**Pseudomonas putida trpA (Tryptophan synthase alpha chain)**

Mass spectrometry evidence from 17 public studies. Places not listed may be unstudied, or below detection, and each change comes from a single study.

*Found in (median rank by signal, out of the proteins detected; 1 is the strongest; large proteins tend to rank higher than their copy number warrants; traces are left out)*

* cultured cells [#390 of 2000 (16 studies, middle half 260 to 480)]

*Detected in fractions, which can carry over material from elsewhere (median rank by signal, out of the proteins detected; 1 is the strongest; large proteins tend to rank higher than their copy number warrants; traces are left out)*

* cultured cells, membranes [#620 of 2400 (1 study)]

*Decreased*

* Pseudomonas putida KT2440 wild-type strain cultures; acetate vs glucose as carbon source: 3.7x (n=3)
* Pseudomonas putida KT2440 engineered strain 2595; 24 h vs 8 h in tubes: 2.4x (n=3)
* Pseudomonas putida KT2440 engineered strain 2595; 48 h vs 8 h in tubes: 2.7x (n=3)
* rhamnolipid-producing Pseudomonas putida JAG1 (KT2440 derivative) cells grown in M9 mineral medium; acetate vs glucose as sole carbon source: 2.3x (n=5)
* genome-reduced Pseudomonas putida KT2440 SEM1.4 cells grown on acetate minimal medium; acetate-evolved clone vs parental strain, both grown in 100 mM acetate: 3.8x (n=4)
* genome-reduced Pseudomonas putida KT2440 SEM1.4 cells grown on acetate minimal medium; gacA E197K and fabB L77P double mutant vs parental strain, both grown in 100 mM acetate: 2.8x (n=4)